== Zea mays LOC103643996 – Aluminum induced protein with YGL and LRDR motifs [A0A1D6L3U6] ==

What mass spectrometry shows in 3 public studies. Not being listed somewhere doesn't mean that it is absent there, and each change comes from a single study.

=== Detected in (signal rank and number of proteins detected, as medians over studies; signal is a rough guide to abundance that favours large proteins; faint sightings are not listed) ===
root; rank 500 of 1000 (3 studies, 260 to 540)
leaf; rank 690 of 1400 (2 studies, 680 to 700)

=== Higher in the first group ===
leaves of popcorn maize seedlings of the osmotic-tolerant inbred line 1824-2; PEG osmotic stress vs control in tolerant line: 1.9x (n=3)

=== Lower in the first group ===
roots of popcorn inbred line P2 (high nitrogen use efficiency) at V6 stage; low nitrogen (10% N) vs high nitrogen (100% N): 2x (n=3)